**malate dehydrogenase (NADP(+)) (ZEAMMB73_Zm00001d031899), Zea mays**

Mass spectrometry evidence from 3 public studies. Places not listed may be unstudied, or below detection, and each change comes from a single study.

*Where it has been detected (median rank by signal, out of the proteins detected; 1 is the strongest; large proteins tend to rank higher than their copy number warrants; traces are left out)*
• leaf [#53 of 1500 (1 study)]
• leaf (Zea mays with Bipolaris maydis) [#100 of 680 (1 study)]

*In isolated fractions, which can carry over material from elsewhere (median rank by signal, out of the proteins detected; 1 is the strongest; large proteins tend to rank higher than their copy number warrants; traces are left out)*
• leaf, depleted of abundant proteins [#27 of 2100 (1 study)]

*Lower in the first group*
• RuBisCO-depleted leaf extracts of maize inbred B73; drought (10 days) vs well-watered, in inbred B73: 2.7-fold (n=3)
• leaves of popcorn maize seedlings of the osmotic-tolerant inbred line 1824-2; PEG osmotic stress vs control in tolerant line: 5.9-fold (n=3)
• leaves of popcorn maize seedlings of the osmotic-sensitive inbred line 1877-3; PEG osmotic stress vs control in sensitive line: 15-fold (n=3)